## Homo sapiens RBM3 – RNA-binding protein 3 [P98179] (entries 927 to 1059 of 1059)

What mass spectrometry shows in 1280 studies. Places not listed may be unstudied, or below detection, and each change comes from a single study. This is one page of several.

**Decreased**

* chronic heat stress 39 °C for 4 days vs 37 °C, wild type [human HEK293T cells]: 7.7× (n=3)
* chronic heat stress 39 °C for 1 day vs 37 °C, Hsp90α knockout [human HEK293T cells]: 3.4× (n=3)
* chronic heat stress 39 °C for 4 days vs 37 °C, Hsp90α knockout [human HEK293T cells]: 11× (n=3)
* chronic heat stress 39 °C for 1 day vs 37 °C, Hsp90β knockout [human HEK293T cells]: 3.3× (n=3)
* chronic heat stress 39 °C for 4 days vs 37 °C, Hsp90β knockout [human HEK293T cells]: 12× (n=3)
* DMAC1 knockout vs wild type [human HEK293T cells]: 3.4× (n=3)
* NDUFA8 knockout vs wild type [human HEK293T cells]: 2.2× (n=3)
* 10 µM tebufenpyrad vs DMSO, 24 h [differentiated human HepaRG liver cells]: 4.3× (n=3)
* day 20 of HC3X differentiation vs day 0 undifferentiated [human induced pluripotent stem cells undergoing hepatogenic differentiation]: 4× (n=4)
* HNF4A DNA-binding domain deletion vs wild type, at day 9 [hepatic progenitor cells (day 9 of differentiation) derived from human embryonic stem cells]: 1.9× (n=4)
* testosterone, follistatin and myokine cocktail combined vs untreated [human embryonic stem cell-derived skeletal muscle myotubes (GENEA016 line) differentiated in culture]: 2.3× (n=3)
* follistatin vs untreated [human embryonic stem cell-derived skeletal muscle myotubes (GENEA016 line) differentiated in culture]: 1.8× (n=3)
* miR-940 overexpression vs control pre-miR transfection [human HT-1080 fibrosarcoma cells]: 3.6× (n=4)
* PSTK knockout vs wild type [human HT-1080 cells]: 1.7× (n=5)
* PSTK knockout vs wild type, both treated with BSO [human HT-1080 cells]: 2× (n=5)
* PHD2 and GSTP1 double knockout vs control [human HT29 colorectal cancer cells]: 2.2× (n=3)
* 25 µM mitragynine (24 h) vs DMSO vehicle [human HT-29 colorectal adenocarcinoma cells]: 2.3× (n=5)
* 50 µM mitragynine (24 h) vs DMSO vehicle [human HT-29 colorectal adenocarcinoma cells]: 1.9× (n=5)
* ionizing radiation-induced senescence vs proliferating cells [human hTERT RPE-1 retinal pigment epithelial cells]: 2.5× (n=4)
* MERS-CoV infection (24 h) vs mock [human Huh7 hepatoma cells]: 1.4× (n=3)
* SARS-CoV infection (24 h) vs mock [human Huh7 hepatoma cells]: 2.1× (n=3)
* SARS-CoV infection (48 h) vs mock [human Huh7 hepatoma cells]: 2.7× (n=3)
* Zika virus infection vs mock, in empty-vector control cells [human Huh7.5 hepatoma cells transduced with lentivirus]: 2.6× (n=4)
* day 7 vs day 0 of differentiation [human imBMEP-A immortalized bone marrow erythroid progenitor cells]: 2.6× (n=8)
* replicative senescent vs proliferative [NP-40-soluble fraction of human IMR90 lung fibroblasts]: 1.5× (n=4)
* serum starvation (0.01% FBS, 1 day) vs complete medium [proliferative early-passage human IMR90 lung fibroblasts]: 1.5× (n=3)
* induced hepatocytes vs iPSCs, both control [induced hepatocytes differentiated from human iPSCs in culture vs human induced pluripotent stem cells]: 1.6× (n=5)
* day 15 vs day 9 of differentiation [human iPSC-derived NGN2-induced glial-free excitatory neurons (igNeurons) differentiated from iPSCs]: 1.9× (n=3)
* day 40 neurons vs undifferentiated iPSCs [human iPSC-derived NGN2-induced glial-free excitatory neurons (igNeurons) differentiated from iPSCs]: 2.8× (n=3)
* day 60 vs day 5 of maturation, wild type [human iPSC-derived cardiomyocytes]: 3.2× (n=3)
* day 60 vs day 5 of maturation, cTnC D65A mutant [human iPSC-derived cardiomyocytes]: 5.1× (n=3)
* day 17 of differentiation vs day 0 [human induced pluripotent stem cells differentiated into keratinocytes in culture]: 2.5× (n=5)
* day 14 of neuronal differentiation vs undifferentiated iPSCs [human KOLF2.1J iPSCs differentiated into neurons in culture]: 1.6× (n=5)
* day 21 of neuronal differentiation vs undifferentiated iPSCs [human KOLF2.1J iPSCs differentiated into neurons in culture]: 2× (n=5)
* day 28 of neuronal differentiation vs undifferentiated iPSCs [human KOLF2.1J iPSCs differentiated into neurons in culture]: 2.7× (n=5)
* H1N1 (MOI 5, 5 days) vs mock infection [human iPSC-derived (KOLF2.1J) neurons differentiated for 21 days]: 1.6× (n=3)
* PMA vs untreated, in SNORD127-inactivated cells [human K562 cells with SNORD127 gene inactivated]: 1.9× (n=3)
* PMA vs untreated, in SNORD98-inactivated cells [human K562 cells with SNORD98 gene inactivated]: 1.7× (n=4)
* PMA vs untreated, in SNORD91A-inactivated cells [human K562 cells with SNORD91A gene inactivated]: 2.1× (n=4)
* HSP90beta knockout vs empty vector [human K562 cells]: 1.7× (n=5)
* imatinib-resistant ImR vs parental K562, both drug-free [human K562 chronic myeloid leukemia cells and their imatinib-resistant derivative ImR]: 1.3× (n=4)
* LIN28A overexpression vs empty vector [human K562 cells stably transduced with a lentiviral vector]: 1.6× (n=3)
* hypoxia (1% O2, 48 h) vs normoxia at day 20 [iPSC-derived kidney organoids at day 20 of differentiation]: 3.2× (n=4)
* day 34 vs day 22 of differentiation [kidney organoids differentiated from human induced pluripotent stem cells]: 1.6× (n=3)
* differentiation day 1 (24 h) vs proliferating myoblasts (day -1) [immortalized human KM155C25 skeletal muscle satellite cells]: 1.6× (n=3)
* differentiation day 2 (48 h) vs proliferating myoblasts (day -1) [immortalized human KM155C25 skeletal muscle satellite cells]: 1.4× (n=3)
* differentiation day 3 (72 h) vs proliferating myoblasts (day -1) [immortalized human KM155C25 skeletal muscle satellite cells]: 1.4× (n=3)
* differentiation day 4 (96 h) vs proliferating myoblasts (day -1) [immortalized human KM155C25 skeletal muscle satellite cells]: 1.8× (n=3)
* compound T (48 h) vs DMSO [human LNCaP cells]: 4.6× (n=3)
* M2 macrophages vs monocytes [monocyte-derived myeloid cells from healthy human blood donors vs monocytes from healthy human blood donors]: 1.7× (n=3)
* co-culture with neural progenitor cells vs spheroids alone [human MCF-7 breast cancer cells FACS-sorted from 3D spheroids]: 1.5× (n=4)
* cisplatin-resistant vs cisplatin-sensitive [human MDA-MB-231 triple-negative breast cancer cells]: 1.6× (n=3)
* CD44 siRNA knockdown vs control [human MDA-MB-231 breast cancer cells]: 1.7× (n=3)
* palbociclib (7 days) vs DMSO, in serum-containing medium [human MDA-MB-231 breast cancer cells]: 1.4× (n=2)
* palbociclib (7 days) vs DMSO, serum-free medium for the last 24 h [human MDA-MB-231 breast cancer cells]: 1.4× (n=3)
* CASP3 shRNA vs scrambled shRNA, 3 days after transduction [human MDA-MB-231 breast cancer cells]: 1.3× (n=2)
* Melbourne Medium vs conventional DMEM, both in 2D culture [human MDA-MB-231 breast cancer cells]: 2.5× (n=4)
* CPYPP (10 µM, 24 h) vs untreated [human MDA-MB-435 cells]: 1.9× (n=2)
* 100 nM crenolanib vs DMSO control [human MOLM-14 acute myeloid leukemia cells]: 1.6× (n=3)
* ALKAL2 with lorlatinib vs ALKAL2 alone, 24 h [human NB1 neuroblastoma cells]: 1.3× (n=2)
* IFN-γ (48 h) vs no IFN-γ, both with PTP4A1 siRNA [human NCI-H1944 lung adenocarcinoma cells]: 1.3× (n=3)
* compound T (48 h) vs DMSO [human NCI-H660 cells]: 1.5× (n=3)
* 3D neurosphere culture vs 2D monolayer culture [iPSC-derived neural stem cells from human donors]: 1.7× (n=5)
* DOT1L inhibitor plus EZH2 inhibitor vs DMSO [human OCI-Ly18 diffuse large B cell lymphoma cells]: 1.6× (n=4)
* wheldone (1 µM, 24 h) vs DMSO [human OV231 ovarian cancer cells]: 1.7× (n=3)
* JWJ-01-306 (5 days) vs DMSO [human pancreatic ductal adenocarcinoma cells]: 1.7× (n=3)
* long-term zinc treatment vs untreated [human PC-3 prostate cancer cells]: 2.2× (n=3)
* compound T (48 h) vs DMSO [human PC3 cells]: 2.2× (n=3)
* palbociclib 6 days vs 2 days [human RPE1 cells arrested in G1 with palbociclib]: 1.3× (n=3)
* KSFM vs MEM culture medium in RWPE-1 cells [human RWPE-1 benign prostate epithelial cells]: 2.7× (n=3)
* heterozygous USP7 knockout vs wild type, differentiated [human SH-SY5Y neuroblastoma cells]: 1.7× (n=3)
* retinoic acid in 10% FBS for 6 days vs undifferentiated [human SH-SY5Y neuroblastoma cells]: 2.5× (n=3)
* retinoic acid then retinoic acid plus TPA in 10% FBS for 6 days vs undifferentiated [human SH-SY5Y neuroblastoma cells]: 3.3× (n=3)
* retinoic acid in 3% FBS for 6 days vs undifferentiated [human SH-SY5Y neuroblastoma cells]: 2.3× (n=3)
* retinoic acid then retinoic acid plus TPA in 3% FBS for 6 days vs undifferentiated [human SH-SY5Y neuroblastoma cells]: 2× (n=3)
* differentiation for 10 days vs undifferentiated, wild type [human SH-SY5Y neuroblastoma cells]: 2.4× (n=3)
* 2 days after wounding vs 1 day after wounding [full-thickness skin biopsies from leg wounds of healthy older adults]: 2.1× (n=14)
* 7 days after wounding vs 1 day after wounding [full-thickness skin biopsies from leg wounds of healthy older adults]: 1.3× (n=14)
* 500 nM decitabine vs untreated [human SKOV3-IP1 ovarian cancer cells]: 1.5× (n=3)
* periprosthetic joint infection vs non-infectious arthroplasty failure [sonicate fluid from arthroplasty components removed at revision surgery from people]: 2× (n=24)
* MZ1-resistant vs parental [human SUM159 breast cancer cells]: 1.9× (n=4)
* hypoxia vs normoxia, both at pH 6.4 [human SW1222 colorectal cancer cells]: 4× (n=3)
* acidic pH 6.4 vs pH 7.4, both in hypoxia [human SW1222 colorectal cancer cells]: 4.5× (n=3)
* chronic vs acute stimulation at day 6 [in vitro stimulated primary human T cells]: 2.4× (n=3)
* day 60 vs day 40 [intact dorsal forebrain-enriched telencephalic organoids grown from human H9 embryonic stem cells]: 1.3× (n=3)
* 20 nm ammonium gold nanoparticles (15 µg/mL, 24 h) vs untreated [undifferentiated human THP-1 monocytic cells]: 2.5× (n=3)
* Semliki Forest virus infection vs mock [human THP-1 cells]: 2.2× (n=4)
* TNF plus cycloheximide (24 h) vs before treatment [culture supernatant of human THP-1 cells]: 1.9× (n=4)
* MVA infection with cytosine arabinoside (12 h) vs mock-infected (12 h) [PMA-differentiated human THP-1 macrophages]: 1.5× (n=2)
* PMA-differentiated M0 macrophages vs undifferentiated THP-1 monocytes [PMA-differentiated human THP-1 macrophages vs human THP-1 cells]: 4× (n=3)
* DON vs untreated [human U1 promonocytic cells latently infected with HIV-1]: 1.6× (n=3)
* DON plus prostratin vs untreated [human U1 promonocytic cells latently infected with HIV-1]: 1.7× (n=3)
* 10 µM ALGERNON (72 h) vs untreated [human U251 glioblastoma cells]: 1.6× (n=3)
* CPSF6 knockdown vs non-silencing control, both at 37 °C [human U-2 OS osteosarcoma cells]: 1.8× (n=4)
* 39 °C vs 37 °C in non-silencing control cells [human U-2 OS osteosarcoma cells]: 2.9× (n=4)
* DON vs untreated [human U937 promonocytic cells]: 1.7× (n=3)
* DON plus prostratin vs untreated [human U937 promonocytic cells]: 1.8× (n=3)
* 100 mM ethanol for 48 h vs untreated [human VL-17A cells (HepG2 derivative overexpressing alcohol dehydrogenase and CYP2E1)]: 1.7× (n=5)
* etoposide-resistant WERI-ETOR vs parental WERI-RB1 [human WERI-RB1 retinoblastoma cells]: 1.6× (n=5)

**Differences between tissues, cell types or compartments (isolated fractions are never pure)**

* embryonal carcinoma cells vs foreskin fibroblasts [Homo sapiens]: 1.7× lower (n=3)
* primary adipocytes vs stromal vascular fraction [Homo sapiens]: 1.9× lower (n=7)
* blood outgrowth endothelial cells vs umbilical vein endothelial cells, both untreated [Homo sapiens]: 1.7× lower (n=3)
* nucleus vs cytosol, resting cells [Homo sapiens CD4+ T cells]: 3× higher (n=3)
* nucleus vs cytoplasm in mock-infected cells [Homo sapiens cultured cells]: 16× higher (n=4)
* cultured fibroblasts vs cultured keratinocytes [Homo sapiens]: 4.7× higher (n=5)
* fibroblasts vs embryonic stem cells [Homo sapiens]: 2.5× higher (n=3)
* fibroblasts vs iPSCs [Homo sapiens]: 1.9× higher (n=3)
* nuclear vs cytoplasmic fraction, mock-infected [Homo sapiens foreskin fibroblasts]: 2.3× lower (n=3)
* nuclear fraction vs cytoplasmic fraction [Homo sapiens HEK293F cells]: 10× higher (n=4)
* HT-29 cells vs iPSCs [Homo sapiens]: 1.7× higher (n=3)
* KURAMOCHI vs OVSAHO cells [Homo sapiens]: 2× lower (n=6)
* CD44-negative GLAST-negative oligodendrocyte-like cells vs CD44-positive GLAST-positive astrocyte-like cells [sorted cells of the IDH1-mutant astrocytoma-derived line LGG275 after growth factor withdrawal]: 2.1× higher (n=3)
* low-density vs normal-density neutrophils, both from G-CSF-treated donors [Homo sapiens]: 2.2× higher (n=6)
* nucleus vs whole cell input [human neural stem cells]: 2.6× higher (n=4)
* nucleus vs cytosol [human neural stem cells]: 3.1× higher (n=4)
* SCC-25 cells vs HSC-6 cells [Homo sapiens]: 2.6× higher (n=3)
* fast-twitch vs slow-twitch fibers, before training [Homo sapiens skeletal muscle fibers]: 2.2× lower (n=5)
* subacromial bursa vs supraspinatus tendon [Homo sapiens]: 1.7× lower (n=7)
* small membrane-bound remnants vs cell lysate [human SW620 colorectal cancer cells]: quantified only in SW620 lysate (n=3)

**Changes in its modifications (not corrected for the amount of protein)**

* K84 acetylation (P98179): MS-275 (3 µM, 24 h) vs untreated [human HAP1 cells]: 1.4× lower (n=3)
* S114 phosphorylation (P98179): 30 min anti-IgM stimulation vs unstimulated, both with DMSO solvent [human BL-2 Burkitt lymphoma cells]: 1.4× higher (n=2)
* S114 phosphorylation (P98179): USP7 inhibitor (4 h) vs untreated [human retinal pigment epithelial cells]: 2.5× higher (n=2)
* S114 phosphorylation (P98179): okadaic acid vs untreated [human retinal pigment epithelial cells]: 4.8× higher (n=3)
* S114 phosphorylation (P98179): DYRK1B-SFB overexpression (doxycycline, 36 h) vs DYRK1B control line [human RPE1 epithelial cells]: 1.4× lower (n=2)
* S147 phosphorylation (P98179): 10% serum (10 min) vs untreated [human DLD-1 cells]: 1.7× higher (n=4)
* S147 phosphorylation (P98179): 10% serum (10 min) vs untreated [human ML-1 cells]: 1.6× higher (n=4)
* S147 phosphorylation (P98179): okadaic acid vs untreated [human retinal pigment epithelial cells]: 2.4× higher (n=3)
* S147 phosphorylation (P98179): DYRK1B-SFB overexpression (doxycycline, 36 h) vs DYRK1B control line [human RPE1 epithelial cells]: 1.4× higher (n=2)
* S147 phosphorylation (P98179): LB-100 (4 µM, 12 h) vs untreated [human SW-480 colorectal adenocarcinoma cells]: 2.6× higher (n=4)
* S71 phosphorylation (P98179): vvDD-IL2 vaccinia virus infection vs mock [human PANC-1 pancreatic carcinoma cells]: 1.7× higher (n=4)
* Y146 phosphorylation (P98179): MRTX1257 (24 h) vs DMSO [human MIA PaCa-2 pancreatic cancer cells]: 1.9× lower (n=4)
* Y151 phosphorylation (P98179): 30 min anti-IgM stimulation vs unstimulated, both with DMSO solvent [human BL-2 Burkitt lymphoma cells]: 1.7× higher (n=2)
* Y151 phosphorylation (P98179): regorafenib, selumetinib, vemurafenib and GDC-0994 combination vs vehicle [human SW620 colorectal carcinoma cells]: 1.5× higher (n=2)